Protein content of mouse pancreas measured by GeLC-MS spectral counting [1-227 of 2725]

Pancreas from healthy mice was extracted, run on SDS-PAGE, digested in gel and analysed by LC-MS/MS, with proteins ranked by matched spectra. Most of the organ is acinar tissue, which synthesises and secretes large amounts of digestive enzymes, while the endocrine islets make up only a small fraction.

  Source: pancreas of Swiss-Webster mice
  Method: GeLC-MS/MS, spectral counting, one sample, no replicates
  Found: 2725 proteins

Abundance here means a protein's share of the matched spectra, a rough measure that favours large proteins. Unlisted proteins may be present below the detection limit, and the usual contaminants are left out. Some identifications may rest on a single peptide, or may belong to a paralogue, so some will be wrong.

1. Eef1a1 (Elongation factor 1-alpha 1); 10000 ppm
2. Amy2a5 (Pancreatic alpha-amylase 2a5); 9600 ppm
3. Hdlbp (Vigilin); 8200 ppm
4. Rrbp1 (Ribosome-binding protein 1); 7300 ppm
5. Eef2 (Elongation factor 2); 7000 ppm
6. P4hb (Protein disulfide-isomerase); 6900 ppm
7. Dync1h1 (Cytoplasmic dynein 1 heavy chain 1); 6800 ppm
8. Ctrb1 (Chymotrypsinogen B); 6700 ppm
9. Dmbt1 (Scavenger receptor cysteine-rich domain-containing protein DMBT1); 6400 ppm
10. Gcn1l1 (GCN1 general control of amino-acid synthesis 1-like 1); 5600 ppm
11. Hspa5 (Endoplasmic reticulum chaperone BiP); 5600 ppm
12. Fasn (Fatty acid synthase); 5400 ppm
13. Pdia2 (Protein disulfide-isomerase A2); 5200 ppm
14. Myh9 (Myosin-9); 5200 ppm
15. Copa (Coatomer subunit alpha); 5200 ppm
16. RP23-395H4.4 (Elastase-2A); 5000 ppm
17. Snd1 (Staphylococcal nuclease domain-containing protein 1); 4700 ppm
18. Cad (Multifunctional protein CAD); 4700 ppm
19. Hsp90b1 (Endoplasmin); 4400 ppm
20. Pnliprp1 (Inactive pancreatic lipase-related protein 1); 4400 ppm
21. Hyou1 (Hypoxia up-regulated protein 1); 4200 ppm
22. Eprs (Bifunctional aminoacyl-tRNA synthetase); 4200 ppm
23. Ahnak (AHNAK nucleoprotein isoform 1); 4200 ppm
24. Cltc (Clathrin heavy chain 1); 4100 ppm
25. Rpn2 (Dolichyl-diphosphooligosaccharide--protein glycosyltransferase subunit 2); 3700 ppm
26. Cel (Bile salt-activated lipase); 3600 ppm
27. Flnb (Filamin-B); 3400 ppm
28. Tln1 (Talin-1); 3400 ppm
29. Pnlip (Pancreatic triacylglycerol lipase); 3300 ppm
30. Ugcgl1 (UDP-glucose:glycoprotein glucosyltransferase 1); 3100 ppm
31. Cpb1 (pancreatic carboxypeptidase B1); 3100 ppm
32. Flna (Filamin-A); 3000 ppm
33. Eif3a (Eukaryotic translation initiation factor 3 subunit A); 2900 ppm
34. Uba1 (Ubiquitin-like modifier-activating enzyme 1); 2900 ppm
35. Copb2 (Coatomer subunit beta'); 2800 ppm
36. Atp5b (ATP synthase subunit beta, mitochondrial); 2800 ppm
37. Ahcy (Adenosylhomocysteinase); 2800 ppm
38. Rpl23 (Large ribosomal subunit protein uL14); 2800 ppm
39. Vars (Valyl-tRNA synthetase); 2700 ppm
40. Iqgap1 (Ras GTPase-activating-like protein IQGAP1); 2700 ppm
41. Rpl3 (Large ribosomal subunit protein uL3); 2600 ppm
42. Iars (Isoleucyl-tRNA synthetase, cytoplasmic); 2600 ppm
43. Spna2 (Spectrin alpha chain, brain); 2600 ppm
44. Eif4g1 (Eukaryotic translation initiation factor 4 gamma 1); 2500 ppm
45. Sec31a (Protein transport protein Sec31A); 2500 ppm
46. Trip11 (thyroid hormone receptor interactor 11); 2500 ppm
47. Eef1g (Elongation factor 1-gamma); 2400 ppm
48. Try4 (Trypsin-4); 2300 ppm
49. Cpa1 (Carboxypeptidase A1); 2300 ppm
50. Lars (Leucyl-tRNA synthetase, cytoplasmic); 2300 ppm
51. Hsp90ab1 (Heat shock protein HSP 90-beta); 2300 ppm
52. Golgb1 (golgi autoantigen, golgin subfamily b, macrogolgin 1); 2300 ppm
53. Tuba1a (Tubulin alpha-1A chain); 2300 ppm
54. Hba-a2 (Putative uncharacterized protein); 2300 ppm
55. Pdia4 (Protein disulfide-isomerase A4); 2200 ppm
56. Vcp (Transitional endoplasmic reticulum ATPase); 2100 ppm
57. Calr (Calreticulin); 2100 ppm
58. Nnt (NAD(P) transhydrogenase, mitochondrial); 2100 ppm
59. Hbb-b2 (Hemoglobin subunit beta-2); 2100 ppm
60. Eif5a (Eukaryotic translation initiation factor 5A-1); 2100 ppm
61. Pdia6 (Protein disulfide-isomerase A6); 2100 ppm
62. Asns (Asparagine synthetase [glutamine-hydrolyzing]); 2000 ppm
63. Pdia3 (Protein disulfide-isomerase A3); 2000 ppm
64. Rps3 (Small ribosomal subunit protein uS3); 2000 ppm
65. Tubb2b (Tubulin beta-2B chain); 2000 ppm
66. Larp1 (La-related protein 1); 1900 ppm
67. Usp9x (Ubiquitin carboxyl-terminal hydrolase 9X); 1900 ppm
68. Eif5b (Eukaryotic translation initiation factor 5B); 1900 ppm
69. Trf (Serotransferrin); 1900 ppm
70. Spnb2 (Spectrin beta chain, brain 1); 1900 ppm
71. Hspd1 (60 kDa heat shock protein, mitochondrial); 1800 ppm
72. Prss2 (Anionic trypsin-2); 1800 ppm
73. Sec16a (Protein transport protein Sec16A); 1800 ppm
74. Rpn1 (Dolichyl-diphosphooligosaccharide--protein glycosyltransferase subunit 1); 1800 ppm
75. D10Bwg1379e (Brefeldin A-inhibited guanine nucleotide-exchange protein 3); 1800 ppm
76. Acly (ATP-citrate synthase); 1800 ppm
77. Cela3b (Chymotrypsin-like elastase family member 3B); 1800 ppm
78. Atp5a1 (ATP synthase subunit alpha, mitochondrial); 1800 ppm
79. Actb (Actin, cytoplasmic 1); 1800 ppm
80. Gnb2l1 (Guanine nucleotide-binding protein subunit beta-2-like 1); 1800 ppm
81. Cela1 (Chymotrypsin-like elastase family member 1); 1800 ppm
82. Phgdh (D-3-phosphoglycerate dehydrogenase); 1700 ppm
83. Rpl6 (Large ribosomal subunit protein eL6); 1700 ppm
84. Slc25a4 (ADP/ATP translocase 1); 1700 ppm
85. Nme2 (Nucleoside diphosphate kinase B); 1700 ppm
86. Iqgap2 (Ras GTPase-activating-like protein IQGAP2); 1700 ppm
87. Hbb-b1 (Hemoglobin subunit beta-1); 1600 ppm
88. Copb1 (Coatomer subunit beta); 1600 ppm
89. Aldh1l2 (Mitochondrial 10-formyltetrahydrofolate dehydrogenase); 1600 ppm
90. Golga4 (Golgin subfamily A member 4); 1600 ppm
91. Ctrl (chymotrypsin-like); 1600 ppm
92. Fkbp11 (Peptidyl-prolyl cis-trans isomerase FKBP11); 1600 ppm
93. Pcx (Putative uncharacterized protein); 1600 ppm
94. Gm15500 (60S ribosomal protein L5); 1600 ppm
95. Nomo1 (BOS complex subunit NOMO1); 1600 ppm
96. Gm14456 (Translationally-controlled tumor protein); 1600 ppm
97. mCG_122533 (40S ribosomal protein SA); 1600 ppm
98. Hspa8 (Heat shock cognate 71 kDa protein); 1600 ppm
99. Mybbp1a (Myb-binding protein 1A); 1600 ppm
100. Ipo5 (Importin-5); 1600 ppm
101. Gcat (2-amino-3-ketobutyrate coenzyme A ligase, mitochondrial); 1600 ppm
102. Rnh1 (Ribonuclease inhibitor); 1600 ppm
103. Dctn1 (Dynactin subunit 1); 1500 ppm
104. Anpep (Aminopeptidase N); 1500 ppm
105. Copg (Putative uncharacterized protein); 1500 ppm
106. Rps23 (Small ribosomal subunit protein uS12); 1500 ppm
107. Pkm2 (Pyruvate kinase isozymes M1/M2); 1500 ppm
108. Serpina3k (Serine protease inhibitor A3K); 1500 ppm
109. Atp2a2 (Sarcoplasmic/endoplasmic reticulum calcium ATPase 2); 1500 ppm
110. Ppib (Peptidyl-prolyl cis-trans isomerase B); 1500 ppm
111. Lrba (Lipopolysaccharide-responsive and beige-like anchor protein); 1500 ppm
112. Pfas (Phosphoribosylformylglycinamidine synthase); 1500 ppm
113. Sec24d (SEC24 related gene family, member D); 1400 ppm
114. Aco2 (Aconitate hydratase, mitochondrial); 1400 ppm
115. Tkt (Transketolase); 1400 ppm
116. Acacb (Acetyl-CoA carboxylase 2); 1400 ppm
117. Kif13b (kinesin family member 13B); 1400 ppm
118. Rpl8 (Large ribosomal subunit protein uL2); 1400 ppm
119. Gm7589 (hypothetical protein); 1400 ppm
120. Tars (Threonyl-tRNA synthetase, cytoplasmic); 1400 ppm
121. Zg16 (Zymogen granule membrane protein 16); 1300 ppm
122. Ganab (Neutral alpha-glucosidase AB); 1300 ppm
123. Rps20 (Small ribosomal subunit protein uS10); 1300 ppm
124. Gbf1 (Golgi-specific brefeldin A-resistance guanine nucleotide exchange factor 1); 1300 ppm
125. Golga3 (Golgin subfamily A member 3); 1300 ppm
126. Rpl4 (Large ribosomal subunit protein uL4); 1300 ppm
127. Gdi2 (Rab GDP dissociation inhibitor beta); 1300 ppm
128. Rps7 (Small ribosomal subunit protein eS7); 1300 ppm
129. Gm5044 (hypothetical protein isoform 2); 1300 ppm
130. 2210010C04Rik (trypsinogen 7); 1300 ppm
131. Slc25a5 (ADP/ATP translocase 2); 1300 ppm
132. Tmed10 (Transmembrane emp24 domain-containing protein 10); 1300 ppm
133. Akap12 (A-kinase anchor protein 12); 1300 ppm
134. Rab1 (Ras-related protein Rab-1A); 1300 ppm
135. Hnrnpk (Heterogeneous nuclear ribonucleoprotein K); 1300 ppm
136. Uso1 (General vesicular transport factor p115); 1300 ppm
137. Nars (Asparaginyl-tRNA synthetase, cytoplasmic); 1200 ppm
138. Eif4a1 (Eukaryotic initiation factor 4A-I); 1200 ppm
139. Ubr4 (E3 ubiquitin-protein ligase UBR4); 1200 ppm
140. Hspa4 (Heat shock 70 kDa protein 4); 1200 ppm
141. Mthfd1 (C-1-tetrahydrofolate synthase, cytoplasmic); 1200 ppm
142. Aldh1l1 (Cytosolic 10-formyltetrahydrofolate dehydrogenase); 1200 ppm
143. Upf1 (Regulator of nonsense transcripts 1); 1200 ppm
144. Hsp90aa1 (Heat shock protein HSP 90-alpha); 1200 ppm
145. Aldh7a1 (Alpha-aminoadipic semialdehyde dehydrogenase); 1200 ppm
146. Prdx1 (Peroxiredoxin-1); 1200 ppm
147. Fndc3a (Fibronectin type-III domain-containing protein 3A); 1200 ppm
148. Tln2 (Talin-2); 1100 ppm
149. Gm14231 (similar to 60S ribosomal protein L9); 1100 ppm
150. Aars (Alanyl-tRNA synthetase, cytoplasmic); 1100 ppm
151. Gm10132 (60S ribosomal protein L23a); 1100 ppm
152. Vcl (Vinculin); 1100 ppm
153. Rps9 (Small ribosomal subunit protein uS4); 1100 ppm
154. Ncl (Nucleolin); 1100 ppm
155. Rps4x (Small ribosomal subunit protein eS4); 1100 ppm
156. Ap3d1 (AP-3 complex subunit delta-1); 1100 ppm
157. Pzp (Pregnancy zone protein); 1100 ppm
158. Krt18 (Keratin, type I cytoskeletal 18); 1100 ppm
159. Cand1 (Cullin-associated NEDD8-dissociated protein 1); 1100 ppm
160. Pgk1 (Phosphoglycerate kinase 1); 1100 ppm
161. Cps1 (Carbamoyl-phosphate synthase [ammonia], mitochondrial); 1100 ppm
162. Anxa6 (Annexin A6); 1100 ppm
163. Ddb1 (DNA damage-binding protein 1); 1100 ppm
164. Rpl17 (Large ribosomal subunit protein uL22); 1100 ppm
165. Itgb4 (Integrin beta-4); 1100 ppm
166. Eif3c (Eukaryotic translation initiation factor 3 subunit C); 1100 ppm
167. Gstm2 (Glutathione S-transferase Mu 2); 1100 ppm
168. Stt3a (Dolichyl-diphosphooligosaccharide--protein glycosyltransferase subunit STT3A); 1100 ppm
169. Cbs (Cystathionine beta-synthase); 1100 ppm
170. Dsp (Desmoplakin); 1100 ppm
171. Nbas (Nbas protein); 1100 ppm
172. Ank3 (Ankyrin-3); 1100 ppm
173. AI314180 (Proteasome-associated protein ECM29 homolog); 1100 ppm
174. Serpinb1a (Leukocyte elastase inhibitor A); 1100 ppm
175. Myh11 (Myosin-11); 1000 ppm
176. C3 (Complement C3); 1000 ppm
177. Gatm (Glycine amidinotransferase, mitochondrial); 1000 ppm
178. Idh2 (Isocitrate dehydrogenase [NADP], mitochondrial); 1000 ppm
179. Ddost (Dolichyl-diphosphooligosaccharide--protein glycosyltransferase 48 kDa subunit); 1000 ppm
180. Prdx4 (Peroxiredoxin-4); 1000 ppm
181. Dhx29 (ATP-dependent RNA helicase DHX29); 1000 ppm
182. Cuzd1 (CUB and zona pellucida-like domain-containing protein 1); 1000 ppm
183. Krt8 (Keratin, type II cytoskeletal 8); 1000 ppm
184. Igf2r (Cation-independent mannose-6-phosphate receptor); 1000 ppm
185. Eif3b (Eukaryotic translation initiation factor 3 subunit B); 1000 ppm
186. Serpini2 (Serpin I2); 1000 ppm
187. Yars (Tyrosyl-tRNA synthetase); 1000 ppm
188. Rplp0 (Large ribosomal subunit protein uL10); 1000 ppm
189. Dnajc3 (DnaJ homolog subfamily C member 3); 1000 ppm
190. Fam129a (Protein Niban); 1000 ppm
191. Tpp2 (Tripeptidyl-peptidase 2); 990 ppm
192. Diap1 (Protein diaphanous homolog 1); 990 ppm
193. Acta1 (Actin, alpha skeletal muscle); 990 ppm
194. Arcn1 (Coatomer subunit delta); 970 ppm
195. Ppia (Peptidyl-prolyl cis-trans isomerase A); 970 ppm
196. Rps17 (Small ribosomal subunit protein eS17); 970 ppm
197. Ttc37 (tetratricopeptide repeat domain 37); 970 ppm
198. Skiv2l (superkiller viralicidic activity 2-like); 960 ppm
199. Npm1 (Nucleophosmin); 960 ppm
200. Sars (Seryl-aminoacyl-tRNA synthetase, isoform CRA_b); 960 ppm
201. Cpa2 (Carboxypeptidase A2); 950 ppm
202. Rps3a (Small ribosomal subunit protein eS1); 950 ppm
203. Slc25a3 (Solute carrier family 25 member 3); 950 ppm
204. Rplp2 (Large ribosomal subunit protein P2); 950 ppm
205. Ascc3 (Activating signal cointegrator 1 complex subunit 3); 950 ppm
206. Mtor (Serine/threonine-protein kinase mTOR); 950 ppm
207. Acaca (Acetyl-CoA carboxylase 1); 950 ppm
208. Hspa9 (Stress-70 protein, mitochondrial); 950 ppm
209. Eea1 (Early endosome antigen 1); 950 ppm
210. Reg1 (Lithostathine-1); 930 ppm
211. Man2a1 (Alpha-mannosidase 2); 930 ppm
212. Huwe1 (E3 ubiquitin-protein ligase HUWE1); 930 ppm
213. Rps5 (Small ribosomal subunit protein uS7); 930 ppm
214. Rps2 (Small ribosomal subunit protein uS5); 930 ppm
215. Gars (Glycyl-tRNA synthetase); 930 ppm
216. Pcca (Propionyl-CoA carboxylase alpha chain, mitochondrial); 920 ppm
217. Sec24c (Sec24 related gene family, member C); 920 ppm
218. Aldh18a1 (Delta-1-pyrroline-5-carboxylate synthase); 920 ppm
219. Atp13a1 (Endoplasmic reticulum transmembrane helix translocase); 920 ppm
220. Rpl12 (Large ribosomal subunit protein uL11); 920 ppm
221. Reg2 (Lithostathine-2); 920 ppm
222. LOC100044223 (Alpha-enolase); 920 ppm
223. Kif21a (Kinesin-like protein KIF21A); 920 ppm
224. Sardh (Sarcosine dehydrogenase, mitochondrial); 900 ppm
225. Vps13c (Intermembrane lipid transfer protein VPS13C); 900 ppm
226. Ktn1 (Kinectin); 890 ppm
227. Clip1 (CAP-Gly domain-containing linker protein 1); 890 ppm

Acinar digestive enzymes are prominent: amylase, chymotrypsinogen B, elastase-2A, pancreatic lipase and its related protein, bile salt-activated lipase, carboxypeptidases A1 and B1, and trypsin. The secretory pathway is also strongly represented, with BiP, protein disulfide-isomerases including the pancreas-specific PDIA2, ribosome-binding protein 1 and coatomer subunits. Elongation factors and aminoacyl-tRNA synthetases reflect the heavy protein synthesis of acinar cells.